## GMH1 – Protein GMH1, Saccharomyces cerevisiae

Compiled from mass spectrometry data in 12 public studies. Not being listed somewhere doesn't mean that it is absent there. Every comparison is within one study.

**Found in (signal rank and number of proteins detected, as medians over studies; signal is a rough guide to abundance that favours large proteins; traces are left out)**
- cultured cells — #2600 of 4100 (7 studies, 1600 to 2700)

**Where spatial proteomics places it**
- Golgi apparatus — yeast cells

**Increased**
- 37 °C vs 23 °C in wild type [mitochondria isolated from Saccharomyces cerevisiae YPH499 cells]: quantified only in WT 37 °C (n=4)

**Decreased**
- desiccated and rehydrated soluble fraction vs total lysate [clarified lysate of Saccharomyces cerevisiae BY4742 cells from log-phase culture]: 2.6× (n=3)

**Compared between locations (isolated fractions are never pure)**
- Elo3-isolated ER membranes vs whole cell lysate [Saccharomyces cerevisiae cells expressing Elo3 bait grown in SCD complete medium]: 14× higher (n=3)
- Rtn1-isolated ER membranes vs whole cell lysate [Saccharomyces cerevisiae cells expressing Rtn1 bait grown in SCD complete medium]: 14× higher (n=3)